CHMP4B Charged multivesicular body protein 4b in Gallus gallus

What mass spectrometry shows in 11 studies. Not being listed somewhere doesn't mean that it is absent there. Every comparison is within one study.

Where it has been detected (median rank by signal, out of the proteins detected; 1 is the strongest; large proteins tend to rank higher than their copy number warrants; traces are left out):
• DT40 cells; rank 660 of 5100 (2 studies, 240 to 1100)
• midbrain; rank 990 of 5800 (1 study)
• brain; rank 1100 of 6300 (1 study)
• bursa of Fabricius (Gallus gallus with Reticuloendotheliosis virus); rank 1300 of 5600 (1 study)
• embryonic fibroblasts; rank 890 of 2300 (1 study)
• upper beak epithelium; rank 760 of 1500 (1 study)
• breast muscle; rank 720 of 1300 (1 study)
• egg tooth; rank 810 of 1400 (1 study)
• liver; rank 1700 of 5300 (1 study)
• DF-1 cells (Gallus gallus with Infectious bursal disease virus); rank 1800 of 2900 (1 study)
• DF-1 cells; rank 1900 of 2800 (1 study)

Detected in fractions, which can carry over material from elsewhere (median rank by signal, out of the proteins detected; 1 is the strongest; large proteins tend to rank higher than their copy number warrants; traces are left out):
• pectoralis major muscle, sarcoplasmic reticulum; rank 510 of 1700 (1 study)
• DT40 cells, chromatin; rank 1300 of 5700 (1 study)